Title: Proteins of the radula of the octopus Octopus variabilis

The radula is the toothed, chitin-based feeding ribbon found only in molluscs. In chitons it becomes mineralized with iron, but the octopus radula stays unmineralized and flexible. Radulae were taken from frozen octopuses bought at a market. Proteins were identified by matching to sequences from related octopus species, mostly Octopus bimaculoides and Octopus sinensis.

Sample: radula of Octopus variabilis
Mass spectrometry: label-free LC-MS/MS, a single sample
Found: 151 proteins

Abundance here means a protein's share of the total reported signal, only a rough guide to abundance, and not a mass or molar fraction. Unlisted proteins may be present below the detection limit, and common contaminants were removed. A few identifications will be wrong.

60 kDa neurofilament protein-like (XP_014776800.1)  210000 ppm
70 kDa neurofilament protein (XP_029649219.1)  180000 ppm
actin, adductor muscle (XP_029658283.1)  110000 ppm
actin, cytoplasmic (XP_029639043.1)  110000 ppm
actin, cytoplasmic (XP_029639042.1)  110000 ppm
actin, partial (BAB20937.1)  42000 ppm
neurofilament heavy polypeptide-like (XP_014784042.1)  17000 ppm
glycine-rich cell wall structural protein-like isoform X4 (XP_036361823.1)  14000 ppm
filamin-C-like, partial (XP_014776550.1)  13000 ppm
filamin-A isoform X2 (XP_036366037.1)  13000 ppm
chitotriosidase-1-like (XP_014770114.1)  6900 ppm
60 kDa neurofilament protein-like (XP_014776803.1)  5900 ppm
beta-tubulin, partial (BAC98949.1)  5800 ppm
tubulin beta-4B chain (XP_029636269.1)  5100 ppm
protein PIF-like (XP_014787620.1)  4900 ppm
EF-1a, partial (AAV73891.1)  4200 ppm
spectrin beta chain isoform X2 (XP_036363212.1)  4000 ppm
enolase (XP_029650991.1)  3600 ppm
enolase-like (XP_014782046.1)  3400 ppm
glyceraldehyde-3-phosphate dehydrogenase-like isoform X1 (XP_014791243.1)  3400 ppm
hypothetical protein OCBIM_22014068mg, partial (KOF88892.1)  3300 ppm
isocitrate dehydrogenase (XP_029650358.1)  2900 ppm
hemocyanin G-type, units Oda to Odg (XP_029636170.2)  2900 ppm
hemocyanin 1-like, partial (XP_029636914.2)  2800 ppm
sodium/calcium exchanger 3-like isoform X9 (XP_014786870.1)  2800 ppm
transgelin-3-like (XP_014777580.1)  2700 ppm
phosphoglycerate kinase isoform X2 (XP_029644164.1)  2600 ppm
ATP synthase subunit beta, mitochondrial-like (XP_014769901.1)  2600 ppm
tubulin alpha chain isoform X3 (XP_036362542.1)  2600 ppm
aldehyde dehydrogenase, mitochondrial-like (XP_014780969.1)  2500 ppm
aspartate aminotransferase, cytoplasmic-like (XP_014773021.1)  2400 ppm
tubulin alpha chain isoform X1 (XP_029641493.1)  2400 ppm
lamin-B1 isoform X2 (XP_029649801.1)  2200 ppm
pyruvate kinase PKM isoform X4 (XP_029646191.1)  2200 ppm
basement membrane-specific heparan sulfate proteoglycan core protein isoform X3 (XP_029651515.1)  2100 ppm
hypothetical protein OCBIM_22000216mg (KOF71987.1)  2100 ppm
78 kDa glucose-regulated protein-like (XP_014785400.1)  2000 ppm
hypothetical protein OCBIM_22004225mg, partial (KOF93516.1)  2000 ppm
hemocyanin G-type, units Oda to Odg-like, partial (XP_014787775.1)  1900 ppm
fructose-bisphosphate aldolase, partial (AEJ33820.1)  1900 ppm
calreticulin-like (XP_014785199.1)  1900 ppm
putative Na+/K+-ATPase alpha subunit (AEH68840.1)  1800 ppm
ATP synthase subunit alpha, mitochondrial (XP_029646633.1)  1800 ppm
hypothetical protein OCBIM_22005978mg (KOF92729.1)  1600 ppm
filamin-A isoform X4 (XP_029646414.1)  1600 ppm
filamin-A-like, partial (XP_014788626.1)  1600 ppm
sodium/potassium-transporting ATPase subunit alpha-like isoform X2 (XP_014785623.1)  1600 ppm
hephaestin-like (XP_036368006.1)  1600 ppm
4-hydroxybutyrate coenzyme A transferase-like (XP_014774756.1)  1500 ppm
hypothetical protein OCBIM_22023116mg, partial (KOF83870.1)  1500 ppm
hypothetical protein OCBIM_22020127mg (KOF85540.1)  1500 ppm
chitotriosidase-1-like (XP_014779959.1)  1400 ppm
heat shock cognate 71 kDa protein-like (XP_014784774.1)  1400 ppm
elongation factor 1-alpha-like (XP_014782958.1)  1300 ppm
balbiani ring protein 3-like isoform X2 (XP_014775857.1)  1300 ppm
saccharopine dehydrogenase-like oxidoreductase (XP_029635565.1)  1300 ppm
glutamine--fructose-6-phosphate aminotransferase [isomerizing] 2-like isoform X2 (XP_014778461.1)  1200 ppm
hypothetical protein OCBIM_22029078mg (KOF79730.1)  1200 ppm
uncharacterized protein LOC115214248 (XP_036360723.1)  1200 ppm
opine dehydrogenase-like (XP_014786407.1)  1200 ppm
hypothetical protein OCBIM_22004595mg, partial (KOF93398.1)  1100 ppm
gelsolin-like protein 2 (XP_029636158.1)  1100 ppm
myosin heavy chain, non-muscle isoform X6 (XP_029648474.1)  1100 ppm
myosin heavy chain, non-muscle-like isoform X3 (XP_014785858.1)  1100 ppm
hypothetical protein OCBIM_22017223mg, partial (KOF87214.1)  1100 ppm
uncharacterized protein LOC106868335 (XP_014769028.1)  1100 ppm
uncharacterized protein LOC115218879 (XP_029644723.1)  1100 ppm
peroxidase-like protein isoform X2 (XP_029656077.1)  1000 ppm
mitochondrial-processing peptidase subunit beta-like (XP_014784742.1)  990 ppm
myosin heavy chain, striated muscle, partial (XP_029651902.2)  880 ppm
heat shock protein 70 (AJP60218.1)  880 ppm
hypothetical protein OCBIM_22000685mg (KOF71668.1)  860 ppm
microtubule-associated protein futsch isoform X7 (XP_036361789.1)  860 ppm
protein disulfide-isomerase A6 homolog (XP_029633597.1)  860 ppm
citrate synthase, mitochondrial-like (XP_014779370.1)  850 ppm
saccharopine dehydrogenase-like oxidoreductase (XP_014783673.1)  830 ppm
calcium-binding mitochondrial carrier protein SCaMC-2 isoform X2 (XP_029654787.1)  830 ppm
hypothetical protein OCBIM_22027338mg, partial (KOF80836.1)  810 ppm
sodium/calcium exchanger 3 isoform X8 (XP_029634589.1)  800 ppm
protein disulfide-isomerase (XP_029657579.1)  780 ppm
cytochrome b-c1 complex subunit 2, mitochondrial isoform X2 (XP_029639000.1)  730 ppm
adenosylhomocysteinase-like (XP_014784260.1)  710 ppm
hypothetical protein OCBIM_22020628mg, partial (KOF64864.1)  670 ppm
hypothetical protein OCBIM_22025350mg, partial (KOF82396.1)  650 ppm
hypothetical protein OCBIM_22034760mg, partial (KOF75438.1)  610 ppm
hypothetical protein OCBIM_22016780mg, partial (KOF64550.1)  600 ppm
adenosylhomocysteinase isoform X2 (XP_029641960.1)  570 ppm
hypothetical protein OCBIM_22017953mg (KOF86827.1)  570 ppm
polyadenylate-binding protein 4-like (XP_014776861.1)  570 ppm
uncharacterized protein LOC118760993 (XP_036354527.1)  520 ppm
protein disulfide-isomerase 2-like (XP_014785437.1)  520 ppm
dolichyl-diphosphooligosaccharide--protein glycosyltransferase subunit 2 (XP_029636206.1)  490 ppm
innexin unc-9-like (XP_014772958.1)  490 ppm
endoplasmic reticulum resident protein 44 (XP_029652588.1)  490 ppm
isocitrate dehydrogenase (XP_014779391.1)  490 ppm
60S ribosomal protein L5-like (XP_014777774.1)  470 ppm
myoferlin isoform X11 (XP_036355193.1)  470 ppm
arginine kinase (BAA95609.1)  450 ppm
puromycin-sensitive aminopeptidase-like (XP_014782982.1)  440 ppm
ATP-dependent RNA helicase eIF4A-like (XP_014779042.1)  420 ppm
adenylate kinase isoform X2 (XP_036356565.1)  380 ppm
puromycin-sensitive aminopeptidase (XP_029649744.1)  370 ppm
ATP-dependent RNA helicase eIF4A-like (XP_014779026.1)  360 ppm
gelsolin-like protein 2 (XP_014773122.1)  350 ppm
V-type proton ATPase subunit B (XP_029644668.1)  330 ppm
malate dehydrogenase, mitochondrial (XP_029637670.1)  330 ppm
dnaJ homolog subfamily A member 1-like (XP_014776095.1)  320 ppm
6-phosphogluconate dehydrogenase, decarboxylating isoform X2 (XP_029637235.1)  310 ppm
hypothetical protein OCBIM_22009637mg (KOF67422.1)  300 ppm
tropomyosin-like (XP_014783441.1)  290 ppm
actin-interacting protein 1 isoform X2 (XP_036368037.1)  280 ppm
fumarylacetoacetase (XP_029653409.2)  280 ppm
chitinase-like protein 3 (XP_036362898.1)  270 ppm
heat shock protein Hsp-16.1/Hsp-16.11-like (XP_014782498.1)  270 ppm
flotillin-2 (XP_036370996.1)  260 ppm
hypothetical protein OCBIM_22006279mg (KOF68929.1)  260 ppm
beta-hexosaminidase-like isoform X1 (XP_029633571.1)  260 ppm
paramyosin-like (XP_029644039.1)  250 ppm
receptor expression-enhancing protein 5-like isoform X2 (XP_014786305.1)  230 ppm
hypothetical protein OCBIM_22022827mg (KOF84017.1)  230 ppm
hypothetical protein OCBIM_22012269mg, partial (KOF89929.1)  220 ppm
aspartyl aminopeptidase-like (XP_014783051.1)  220 ppm
uncharacterized protein LOC115211772 (XP_036359005.1)  220 ppm
26S proteasome non-ATPase regulatory subunit 11-like (XP_014778032.1)  210 ppm
uncharacterized protein LOC115223644 (XP_036368516.1)  210 ppm
ADP,ATP carrier protein 3, mitochondrial-like (XP_014772190.1)  210 ppm
hypothetical protein OCBIM_22020205mg (KOF85500.1)  210 ppm
glycogen debranching enzyme isoform X5 (XP_036362353.1)  200 ppm
hypothetical protein OCBIM_22007640mg (KOF91960.1)  200 ppm
flotillin-1-like isoform X2 (XP_014781915.1)  200 ppm
staphylococcal nuclease domain-containing protein 1-like (XP_014782702.1)  190 ppm
phosphate carrier protein, mitochondrial-like (XP_014784829.1)  190 ppm
succinyl-CoA ligase (XP_014788228.1)  180 ppm
annexin A13 isoform X12 (XP_036367767.1)  170 ppm
peroxiredoxin-1-like (XP_014774890.1)  170 ppm
mitochondrial carrier homolog 2 (XP_029650424.1)  160 ppm
coatomer subunit alpha-like (XP_014790530.1)  160 ppm
regulator of chromosome condensation isoform X3 (XP_029641562.1)  150 ppm
CD109 antigen-like (XP_014779817.1)  140 ppm
LLGL scribble cell polarity complex component 2 isoform X6 (XP_029637344.1)  140 ppm
obscurin-like, partial (XP_014772268.1)  140 ppm
aspartate aminotransferase, mitochondrial-like (XP_014773129.1)  130 ppm
UDP-glucose:glycoprotein glucosyltransferase 1-like (XP_029640881.2)  120 ppm
filamin-B-like (XP_014776492.1)  110 ppm
thymidine phosphorylase (XP_029656109.1)  93 ppm
histidine--tRNA ligase, cytoplasmic-like (XP_014790334.1)  87 ppm
short/branched chain specific acyl-CoA dehydrogenase, mitochondrial (XP_029645207.1)  84 ppm
26S proteasome non-ATPase regulatory subunit 6-like isoform X2 (XP_014782449.1)  76 ppm
protein transport protein Sec24C isoform X1 (XP_036363007.1)  68 ppm
neurexin-1-like (XP_014789067.1)  67 ppm
acetyl-CoA acetyltransferase A, mitochondrial-like isoform X2 (XP_014778970.1)  47 ppm

Cytoskeletal proteins lead the list: intermediate filament proteins annotated as neurofilament-like, actins, filamins and tubulins. In invertebrates, proteins annotated this way are often general cytoplasmic intermediate filaments, so they may come from the cells that secrete and support the radula rather than from nerve. Chitin-related proteins such as chitotriosidase-1-like and a PIF-like protein fit a chitinous radula, and hemocyanins show that hemolymph was included with the tissue.